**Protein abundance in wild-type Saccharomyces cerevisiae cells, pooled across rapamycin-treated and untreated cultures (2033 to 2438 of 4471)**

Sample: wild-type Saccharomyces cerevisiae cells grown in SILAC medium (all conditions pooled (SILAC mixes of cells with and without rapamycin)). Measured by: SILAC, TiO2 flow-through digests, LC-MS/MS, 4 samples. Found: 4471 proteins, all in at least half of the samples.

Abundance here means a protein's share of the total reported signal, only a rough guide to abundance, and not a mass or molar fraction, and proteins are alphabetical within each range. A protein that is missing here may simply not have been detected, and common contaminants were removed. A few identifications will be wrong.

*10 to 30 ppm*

| Gene | Accession |
| --- | --- |
| ACF2 | Q12168 |
| ACF4 | P47129 |
| ADA2 | Q02336 |
| ADP1 | P25371 |
| AFG1 | P32317 |
| AHC1 | Q12433 |
| AIM24 | P47127 |
| AIM46 | P38885 |
| AIR1 | P40507 |
| ALB1 | P47019 |
| APL2 | P36000 |
| APL3 | P38065 |
| APM1 | Q00776 |
| APM2 | P38700 |
| APM4 | Q99186 |
| ARF2 | P19146 |
| ARO10 | Q06408 |
| ASG1 | P40467 |
| AST1 | P35183 |
| ATG21 | Q02887 |
| ATG26 | Q06321 |
| ATG4 | P53867 |
| ATX1 | P38636 |
| AVL9 | Q12500 |
| BAP3 | P41815 |
| BDH2 | P39713 |
| BEM3 | P32873 |
| BET3 | P36149 |
| BIM1 | P40013 |
| BOL2 | P53082 |
| BPT1 | P14772 |
| BUD2 | P33314 |
| BUD22 | Q04347 |
| BUD27 | P43573 |
| BUL2 | Q03758 |
| CAB1 | Q04430 |
| CAB4 | P53332 |
| CAT5 | P41735 |
| CBP2 | P03874 |
| CBP4 | P37267 |
| CDC123 | Q05791 |
| CDC24 | P11433 |
| CDC25 | P04821 |
| CHS1 | P08004 |
| CHS2 | P14180 |
| CHS3 | P29465 |
| CIA1 | Q05583 |
| CIK1 | Q01649 |
| CIS3 | P47001 |
| CKB2 | P38930 |
| CLP1 | Q08685 |
| CMK1 | P27466 |
| COG3 | P40094 |
| COG6 | P53959 |
| COQ6 | P53318 |
| CPR7 | P47103 |
| CSN9 | Q03981 |
| CST26 | P38226 |
| CYB5 | P40312 |
| DAL7 | P21826 |
| DAP1 | Q12091 |
| DCD1 | P06773 |
| DCK1 | Q06409 |
| DHR2 | P36009 |
| DID2 | P69771 |
| DIG1 | Q03063 |
| DMA1 | P38823 |
| DMA2 | P53924 |
| DOA4 | P32571 |
| DPB4 | Q04603 |
| DPH6 | Q12429 |
| DSD1 | P53095 |
| DUF1 | Q99247 |
| DUS1 | P53759 |
| DYN2 | Q02647 |
| EAF3 | Q12432 |
| ECM1 | P39715 |
| ECM21 | P38167 |
| EFM1 | P38732 |
| EHD3 | P28817 |
| ELF1 | P36053 |
| ELG1 | Q12050 |
| ELP4 | Q02884 |
| EMC4 | P53073 |
| ENT1 | Q12518 |
| ERG24 | P32462 |
| ERV41 | Q04651 |
| EXO84 | P38261 |
| EXP1 | Q07541 |
| FKH1 | P40466 |
| FLC1 | Q08967 |
| FMP10 | P40098 |
| FMS1 | P50264 |
| FOL3 | Q12676 |
| FRE1 | P32791 |
| FSH2 | Q05015 |
| GAA1 | P39012 |
| GDB1 | Q06625 |
| GDE1 | Q02979 |
| GET2 | P40056 |
| GIR2 | Q03768 |
| GLO4 | Q12320 |
| GNT1 | Q12096 |
| GPB1 | Q08886 |
| GPM2 | Q12008 |
| GPN2 | Q08726 |
| GRS2 | Q06817 |
| GRX6 | Q12438 |
| GRX7 | P38068 |
| GRX8 | Q05926 |
| GSY1 | P23337 |
| GYP6 | P32806 |
| HAA1 | Q12753 |
| HAL5 | P38970 |
| HAT1 | Q12341 |
| HBT1 | Q07653 |
| HEM4 | P06174 |
| HER1 | Q12276 |
| HIF1 | Q12373 |
| HIS2 | P38635 |
| HLJ1 | P48353 |
| HNM1 | P19807 |
| HSE1 | P38753 |
| HSM3 | P38348 |
| HST2 | P53686 |
| HSU1 | Q12198 |
| HUA1 | P40325 |
| IES1 | P43579 |
| IKI1 | P38874 |
| IML1 | P47170 |
| IMO32 | P53219 |
| INP52 | P50942 |
| IOC2 | Q12072 |
| IRA1 | P18963 |
| IRC21 | Q04772 |
| ISM1 | P48526 |
| ISW2 | Q08773 |
| ITC1 | P53125 |
| IXR1 | P33417 |
| JIP5 | Q06214 |
| KAE1 | P36132 |
| KAP114 | P53067 |
| KCS1 | Q12494 |
| KEX1 | P09620 |
| KHA1 | P40309 |
| KIC1 | P38692 |
| KIN2 | P13186 |
| KIP2 | P28743 |
| KOG1 | P38873 |
| KSS1 | P14681 |
| KXD1 | P53158 |
| LAA1 | P39526 |
| LDB7 | P38210 |
| LRO1 | P40345 |
| LSB5 | P25369 |
| LSM2 | P38203 |
| MAK16 | P10962 |
| MAK3 | Q03503 |
| MDE1 | P47095 |
| MDR1 | P53258 |
| MDV1 | P47025 |
| MED8 | P38304 |
| MET14 | Q02196 |
| MGR1 | P25573 |
| MHR1 | Q06630 |
| MIA40 | P36046 |
| MIX17 | Q03667 |
| MLF3 | P32047 |
| MNN4 | P36044 |
| MOB1 | P40484 |
| MON2 | P48563 |
| MOT2 | P34909 |
| MRP21 | P38175 |
| MRPL10 | P36520 |
| MRPL11 | P36521 |
| MRPL15 | P36523 |
| MRPL22 | P53881 |
| MRPL40 | P36534 |
| MRPL6 | P32904 |
| MRPL7 | P36519 |
| MRPS18 | P42847 |
| MSP1 | P28737 |
| MTF1 | P14908 |
| MUP1 | P50276 |
| MVP1 | P40959 |
| NAB6 | Q03735 |
| NAM9 | P27929 |
| NCE102 | Q12207 |
| NDC1 | P32500 |
| NGG1 | P32494 |
| NGR1 | P32831 |
| NMD2 | P38798 |
| NMD5 | P46970 |
| NNF2 | P53253 |
| NPR1 | P22211 |
| NRK1 | P53915 |
| NST1 | P53935 |
| NTA1 | P40354 |
| NUF2 | P33895 |
| NUP53 | Q03790 |
| NUS1 | Q12063 |
| NUT1 | P53114 |
| PAN2 | P53010 |
| PBA1 | Q05778 |
| PBN1 | P25580 |
| PBR1 | P53878 |
| PCF11 | P39081 |
| PCT1 | P13259 |
| PDR1 | P12383 |
| PDR15 | Q04182 |
| PEA2 | P40091 |
| PET123 | P17558 |
| PEX30 | Q06169 |
| PEX5 | P35056 |
| PHA2 | P32452 |
| PIH1 | P38768 |
| PIK1 | P39104 |
| PLB2 | Q03674 |
| PLB3 | Q08108 |
| POP1 | P41812 |
| POR2 | P40478 |
| PPN1 | Q04119 |
| PRP40 | P33203 |
| PRP5 | P21372 |
| PRP6 | P19735 |
| PRP9 | P19736 |
| PRR1 | P28708 |
| PSD1 | P39006 |
| PSG1 | P36081 |
| PSY4 | P38193 |
| PTC4 | P38089 |
| PTC7 | P38797 |
| PXP2 | P47148 |
| QCR8 | P08525 |
| RAD26 | P40352 |
| RAD30 | Q04049 |
| RAD50 | P12753 |
| RAD51 | P25454 |
| RAI1 | P53063 |
| RAM2 | P29703 |
| RAV1 | P47104 |
| RAX2 | Q12465 |
| RBD2 | Q12270 |
| REF2 | P42073 |
| REH1 | Q06709 |
| REX2 | P54964 |
| REX4 | Q08237 |
| RGD1 | P38339 |
| RHO5 | P53879 |
| RIF1 | P29539 |
| RKM3 | P38222 |
| RKM4 | Q12504 |
| RLF2 | Q12495 |
| RMD9 | P53140 |
| RME1 | P32338 |
| RML2 | P32611 |
| RNA14 | P25298 |
| ROY1 | Q04847 |
| RPB9 | P27999 |
| RPC17 | P47076 |
| RPL15B | P54780 |
| RPL9B | P51401 |
| RRD2 | Q12461 |
| RRP46 | P53256 |
| RRP7 | P25368 |
| RSA3 | Q05942 |
| RSC1 | P53236 |
| RSM10 | Q03201 |
| RSM18 | P40033 |
| RSM24 | Q03976 |
| RSM28 | Q03430 |
| RTC3 | P38804 |
| RTC5 | Q12108 |
| RTN2 | Q12443 |
| RTR1 | P40084 |
| RTT102 | P53330 |
| RTT103 | Q05543 |
| RTT107 | P38850 |
| RUP1 | Q12242 |
| RXT2 | P38255 |
| SAM35 | P14693 |
| SAN1 | P22470 |
| SAP1 | P39955 |
| SBH2 | P52871 |
| SCT1 | P32784 |
| SDC1 | Q03323 |
| SDH7 | Q04401 |
| SDH8 | P38345 |
| SDS23 | P53172 |
| SEA4 | P38164 |
| SEC15 | P22224 |
| SEC8 | P32855 |
| SEC9 | P40357 |
| SET2 | P46995 |
| SET5 | P38890 |
| SFT2 | P38166 |
| SGN1 | P40561 |
| SHE2 | P36068 |
| SIL1 | Q08199 |
| SIN4 | P32259 |
| SIR1 | P21691 |
| SIR4 | P11978 |
| SKG1 | P36169 |
| SKI6 | P46948 |
| SKN1 | P33336 |
| SKY1 | Q03656 |
| SLM1 | P40485 |
| SLM4 | P38247 |
| SLM5 | P25345 |
| SMC4 | Q12267 |
| SMD2 | Q06217 |
| SMF3 | Q12078 |
| SOL1 | P50278 |
| SPC1 | P46965 |
| SPO14 | P36126 |
| SRB7 | P47822 |
| SRC1 | Q03707 |
| SSQ1 | Q05931 |
| STE2 | D6VTK4 |
| STE6 | P12866 |
| STF2 | P16965 |
| SUA5 | P32579 |
| SUM1 | P46676 |
| SWC5 | P38326 |
| SWR1 | Q05471 |
| SYG1 | P40528 |
| TAF10 | Q12030 |
| TAF11 | Q04226 |
| TAF9 | Q05027 |
| TAH1 | P25638 |
| TAO3 | P40468 |
| TCD1 | P38756 |
| TFB1 | P32776 |
| TFC1 | P32367 |
| TFC3 | P34111 |
| TGL3 | P40308 |
| TGL4 | P36165 |
| THI20 | Q08224 |
| TMA23 | Q03525 |
| TOR1 | P35169 |
| TOS7 | Q08157 |
| TPK1 | P06244 |
| TPT1 | Q12272 |
| TRM10 | Q12400 |
| TRP1 | P00912 |
| TRS130 | Q03660 |
| TRS31 | Q03337 |
| TSC10 | P38342 |
| TYW3 | P53177 |
| UBP12 | P39538 |
| UBX2 | Q04228 |
| UBX7 | P38349 |
| UGA2 | P38067 |
| UME1 | Q03010 |
| URB2 | P47108 |
| USB1 | Q12208 |
| UTP11 | P34247 |
| UTP23 | Q12339 |
| UTR1 | P21373 |
| VAC14 | Q06708 |
| VID30 | P53076 |
| VMA9 | Q3E7B6 |
| VMS1 | Q04311 |
| VPH2 | P32341 |
| VPS17 | P32913 |
| VPS27 | P40343 |
| VPS35 | P34110 |
| VPS5 | Q92331 |
| VPS53 | P47061 |
| VTC5 | P38966 |
| WHI4 | Q07655 |
| XRS2 | P33301 |
| YAF9 | P53930 |
| YBR242W | P38331 |
| YCK3 | P39962 |
| YER152C | P10356 |
| YFH1 | Q07540 |
| YGL041W-A | P0C5N3 |
| YGR017W | P53210 |
| YHR112C | P38716 |
| YHR127W | P38833 |
| YHR138C | P38841 |
| YIL002W-A | Q3E7Z5 |
| YIM1 | P28625 |
| YKL063C | P35725 |
| YKL091C | P33324 |
| YLH47 | Q06493 |
| YLR126C | Q12288 |
| YLR225C | Q05948 |
| YLR287C | Q05881 |
| YMR124W | P39523 |
| YMR130W | Q04223 |
| YMR209C | Q03648 |
| YNL011C | P53980 |
| YNL035C | P53962 |
| YNL115C | P53925 |
| YOS9 | Q99220 |
| YPK3 | P38070 |
| YPL247C | Q12523 |
| YPP1 | P46951 |
| YPQ1 | Q12010 |
| YPS1 | P32329 |
| YPT6 | Q99260 |
| YRF1-6/YRF1-7/YRF1-3/… | P53819 |
| YSH1 | Q06224 |
| YSP2 | Q06681 |